## Prmt5 Protein arginine N-methyltransferase 5 in Mus musculus (entries 1 to 182 of 365)

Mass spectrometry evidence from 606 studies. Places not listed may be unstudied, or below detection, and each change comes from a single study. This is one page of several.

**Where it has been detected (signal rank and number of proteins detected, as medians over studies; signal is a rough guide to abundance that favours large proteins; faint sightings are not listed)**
- induced regulatory T cells — no. 220 of 3800 (1 study)
- NSC-34 cells — no. 440 of 6300 (1 study)
- neuroblastoma tumor — no. 520 of 8200 (2 studies, 100 to 940)
- spermatocytes — no. 510 of 7000 (1 study)
- MH22a cells — no. 500 of 6300 (1 study)
- anterior presomitic mesoderm — no. 550 of 7500 (1 study)
- somites — no. 550 of 7500 (1 study)
- round spermatids — no. 530 of 6100 (2 studies, 400 to 650)
- midbrain — no. 500 of 5100 (1 study)
- posterior presomitic mesoderm — no. 600 of 7400 (1 study)
- embryo — no. 540 of 5700 (1 study)
- head — no. 580 of 5800 (1 study)
- N9 microglia — no. 600 of 6300 (1 study)
- blood progenitor cells — no. 730 of 8300 (1 study)
- B16-F10 cells — no. 710 of 7400 (1 study)
- Pfa1 cells — no. 540 of 4100 (1 study)
- CGR8 cells — no. 660 of 6000 (1 study)
- cytotoxic T cells — no. 690 of 6600 (5 studies, 580 to 970)
- sperm — no. 580 of 4200 (3 studies, 550 to 1000)
- neocortex — no. 640 of 5100 (1 study)
- retinal progenitor cells — no. 660 of 4700 (1 study)
- embryo head — no. 850 of 7400 (1 study)
- gastruloids — no. 700 of 5000 (1 study)
- C2C12 cells — no. 780 of 6100 (2 studies, 730 to 830)
- RAW264.7 cells — no. 720 of 5100 (4 studies, 26 to 1400)
- embryonic stem cells — no. 710 of 4900 (26 studies, middle half 590 to 960)
- nucleus pulposus — no. 660 of 4300 (1 study)
- BMA3.1A7 cells — no. 760 of 5500 (1 study)
- Th2 cells — no. 880 of 7200 (2 studies, 450 to 1300)
- BV-2 cells — no. 840 of 6000 (5 studies, 640 to 1300)
- reticulocytes — no. 480 of 2000 (1 study)
- cortical astrocytes — no. 880 of 6500 (1 study)
- LLC cells — no. 800 of 5500 (1 study)
- IMG microglial cells — no. 980 of 7700 (2 studies, 950 to 1000)
- spinal cord neural stem cells — no. 820 of 5400 (1 study)
- activated B cells — no. 1000 of 7800 (2 studies, 770 to 1200)
- testis — no. 860 of 5500 (8 studies, middle half 590 to 940)
- T-cell blasts — no. 740 of 4100 (1 study)
- lymph node T cells — no. 980 of 7000 (1 study)
- Hoxb8 progenitor cells — no. 810 of 4800 (1 study)
- lens — no. 660 of 3100 (2 studies, 640 to 670)
- hippocampal neurons — no. 1000 of 7300 (2 studies, 940 to 1100)
- tenocytes — no. 960 of 6200 (1 study)
- neural progenitor cells — no. 830 of 4600 (2 studies, 580 to 1100)
- Ba/F3 cells — no. 860 of 4900 (3 studies, 640 to 1100)
- primary neurons — no. 1200 of 9200 (1 study)
- activated splenocytes — no. 890 of 5000 (1 study)
- spermatogonia — no. 990 of 5900 (2 studies, 770 to 1200)
- CD8+ T cells — no. 1000 of 6500 (15 studies, middle half 830 to 1300)
- T cells — no. 1100 of 6800 (2 studies, 1000 to 1100)
- pluripotent stem cells — no. 1100 of 7000 (1 study)
- B16 cells — no. 990 of 5600 (1 study)
- mammary tumor cells — no. 700 of 2700 (1 study)
- cortical neurons (Mus musculus with West Nile virus) — no. 940 of 4800 (1 study)
- ML-1 cells — no. 1100 of 7000 (1 study)
- spleen T cells — no. 790 of 3300 (1 study)
- neural retina — no. 1100 of 6200 (2 studies, 870 to 1400)
- lung fibroblasts — no. 1200 of 7100 (1 study)
- bone marrow pro/pre-B cells — no. 930 of 4200 (1 study)
- embryonic cerebral cortex — no. 1100 of 6200 (2 studies, 500 to 1800)
- tail tendon — no. 700 of 2300 (1 study)
- cortical neurons — no. 1100 of 5200 (8 studies, middle half 900 to 1200)
- preCFU-E bone marrow progenitors — no. 980 of 4400 (1 study)
- immortalized macrophages — no. 870 of 3400 (2 studies, 750 to 990)
- small intestine — no. 1200 of 6000 (2 studies, 1100 to 1200)
- LM3 cells — no. 1100 of 5800 (1 study)
- Neuro-2a cells — no. 1300 of 6900 (3 studies, 390 to 2200)
- lens fiber cells — no. 730 of 2300 (1 study)
- MPC3 cells — no. 770 of 2500 (1 study)
- MEF cells — no. 1100 of 5100 (1 study)
- lung adenocarcinoma cells — no. 1100 of 5500 (1 study)
- AML cells — no. 1200 of 5600 (1 study)
- embryonic fibroblasts — no. 1200 of 5500 (23 studies, middle half 830 to 1400)
- fetal liver HSPCs — no. 980 of 3800 (1 study)
- RAW264.7 cells (Mus musculus with Streptococcus suis) — no. 850 of 2800 (1 study)
- E0771 cells — no. 1300 of 6000 (1 study)
- MutuDC cells — no. 1300 of 6400 (1 study)
- natural killer cells — no. 1100 of 4600 (2 studies, 740 to 1500)
- activated CD4+ T cells — no. 1100 of 4600 (2 studies, 980 to 1300)
- morula — no. 1100 of 4300 (2 studies)
- thalamus — no. 1600 of 8800 (1 study)
- thymus — no. 1500 of 7800 (3 studies, 950 to 2200)
- AML12 cells — no. 1100 of 4100 (3 studies, 990 to 1300)
- pre-B cells — no. 910 of 3000 (2 studies, 570 to 1300)
- preMegE bone marrow progenitors — no. 1100 of 4200 (1 study)
- immortalized bone marrow-derived macrophages — no. 1100 of 4400 (5 studies, 880 to 2000)
- granulosa cells — no. 960 of 3200 (1 study)
- C2C12 myoblasts — no. 710 of 1700 (1 study)
- pancreatic epithelial cells — no. 1300 of 5400 (1 study)
- NCU10K cells — no. 1100 of 3600 (1 study)
- CD4+ T cells — no. 1400 of 6600 (8 studies, middle half 1300 to 1600)
- retina — no. 1200 of 4500 (12 studies, middle half 1000 to 1400)
- cortical cultures (Mus musculus with Human alphaherpesvirus 1) — no. 1200 of 4100 (1 study)
- Hoxb8-FL cells — no. 940 of 2600 (1 study)
- cancer-associated fibroblasts — no. 1400 of 5500 (1 study)
- Th17 cells — no. 1300 of 4600 (2 studies, 1100 to 1500)
- cortical cultures — no. 1200 of 4200 (1 study)
- cortico-hippocampal neurons — no. 1200 of 3800 (1 study)
- intestinal organoids — no. 1300 of 4600 (3 studies, 1200 to 2400)
- naive CD8+ T cells — no. 1300 of 4700 (2 studies, 1200 to 1500)
- ovary — no. 1600 of 6900 (2 studies, 1200 to 2000)
- spleen B cells — no. 1500 of 5900 (2 studies, 1300 to 1600)
- blastocyst — no. 1300 of 4300 (4 studies, 940 to 1900)
- hematopoietic progenitor cells — no. 1600 of 6600 (1 study)
- ileum — no. 1500 of 6100 (1 study)
- B cells — no. 1600 of 6800 (2 studies, 1100 to 2100)
- fibroblasts — no. 1600 of 6400 (2 studies, 1000 to 2100)
- NIH-3T3 cells — no. 1400 of 4900 (7 studies, 1100 to 1600)
- preosteoclasts — no. 1500 of 5600 (1 study)
- bone marrow — no. 1600 of 6200 (3 studies, 1600 to 2000)
- γδT17 cells — no. 1600 of 6100 (1 study)
- CLU177 cells — no. 1300 of 4100 (1 study)
- muscle satellite cells — no. 1100 of 2700 (1 study)
- iKras PDAC cells — no. 1500 of 5100 (1 study)
- large intestine — no. 1800 of 7300 (1 study)
- gonadal adipose tissue — no. 1700 of 6400 (1 study)
- distal colon — no. 1600 of 6000 (1 study)
- hypothalamus — no. 1600 of 6200 (6 studies, 610 to 2900)
- spinal cord stem cell cultures — no. 1500 of 4900 (1 study)
- rectus femoris muscle — no. 1100 of 2700 (1 study)
- lung tumor-derived cells — no. 900 of 1800 (1 study)
- small cell lung cancer cells — no. 1600 of 5700 (1 study)
- colon (Mus musculus with Citrobacter rodentium) — no. 1500 of 4700 (1 study)
- spinal cord macrophages — no. 2000 of 8400 (1 study)
- skin fibroblasts — no. 1600 of 5400 (1 study)
- 8-cell embryo — no. 1400 of 3900 (2 studies, 1300 to 1400)
- pancreatic cancer cells — no. 1900 of 7100 (1 study)
- lung tumor — no. 1600 of 5000 (2 studies, 1200 to 1900)
- mIMCD-3 cells — no. 1600 of 5100 (2 studies, 1400 to 1700)
- jejunum — no. 1600 of 5400 (3 studies, 1500 to 1700)
- marginal zone B cells — no. 1600 of 4900 (1 study)
- mini-oocytes — no. 1700 of 6000 (1 study)
- splenic marginal zone B cells — no. 1600 of 4900 (1 study)
- C2C12 myotubes — no. 1400 of 3800 (3 studies, 1200 to 2200)
- alveolar type 2 cells — no. 1400 of 3700 (1 study)
- bEnd.3 cells — no. 1600 of 5300 (2 studies, 1500 to 1800)
- cardiac outflow tract — no. 1800 of 6200 (1 study)
- primary myoblasts — no. 1600 of 5000 (2 studies, 850 to 2400)
- cone photoreceptors — no. 760 of 1100 (1 study)
- proximal colon — no. 1800 of 5900 (1 study)
- KPK cells — no. 1400 of 3700 (1 study)
- neural stem cells — no. 1500 of 4000 (3 studies, 380 to 1600)
- hepatocytes — no. 2000 of 7600 (3 studies, 1300 to 4000)
- blood basophils — no. 1400 of 3700 (1 study)
- cerebellum — no. 1700 of 5500 (9 studies, middle half 1300 to 2000)
- KP-1 cells — no. 1400 of 3600 (1 study)
- oocytes — no. 1400 of 3700 (3 studies, 610 to 2000)
- CT26 cells — no. 1100 of 2100 (1 study)
- sciatic nerve — no. 1900 of 6400 (5 studies, 1100 to 2800)
- prefrontal cortex — no. 1800 of 5600 (4 studies, 1300 to 2500)
- brainstem — no. 1700 of 5000 (2 studies, 1300 to 2100)
- reprogrammed hepatocytes — no. 1500 of 3800 (1 study)
- podocytes — no. 1800 of 5500 (2 studies, 1500 to 2100)
- cardiomyocytes — no. 1800 of 5500 (3 studies, 920 to 3600)
- striatum — no. 1900 of 5700 (7 studies, 520 to 2700)
- spleen — no. 2000 of 6300 (12 studies, middle half 1500 to 2100)
- stomach — no. 2200 of 7700 (3 studies, 1600 to 2400)
- calvarial osteoblasts — no. 1700 of 4800 (1 study)
- quadriceps muscle — no. 1600 of 4200 (2 studies, 1500 to 1800)
- TtT/GF cells — no. 1100 of 2000 (1 study)
- subcutaneous white adipose tissue — no. 2000 of 6100 (3 studies, 1700 to 3900)
- forebrain — no. 2200 of 7600 (1 study)
- muscle stem cells — no. 2000 of 5900 (2 studies, 1100 to 2800)
- skeletal muscle — no. 1600 of 3700 (10 studies, middle half 1300 to 1800)
- Pfa1 embryonic fibroblasts — no. 1100 of 1900 (1 study)
- pancreas — no. 2200 of 7000 (3 studies, 1300 to 2800)
- bone marrow-derived macrophages — no. 2100 of 6200 (8 studies, middle half 1700 to 2100)
- hippocampus — no. 1800 of 4500 (35 studies, middle half 1400 to 2100)
- soleus muscle — no. 1800 of 4800 (5 studies, 720 to 2700)
- cultured hippocampal neurons — no. 1800 of 4400 (1 study)
- lineage-negative bone marrow cells — no. 1700 of 4000 (1 study)
- bone marrow inflammatory monocytes — no. 2200 of 6700 (1 study)
- J774A.1 cells — no. 2100 of 5900 (1 study)
- dorsal root ganglion — no. 2400 of 7900 (3 studies, 2300 to 2600)
- paw skin — no. 2300 of 6900 (2 studies, 2200 to 2400)
- mixed forebrain culture — no. 1600 of 3300 (1 study)
- saliva — no. 1400 of 2700 (1 study)
- tibialis anterior muscle — no. 1500 of 3000 (1 study)
- colon epithelial cells — no. 2100 of 5800 (4 studies, 690 to 2700)
- small intestine epithelium — no. 1800 of 4200 (2 studies, 1700 to 2000)
- cultured microglia — no. 2400 of 7000 (1 study)
- brain — no. 2000 of 5100 (41 studies, middle half 1500 to 2100)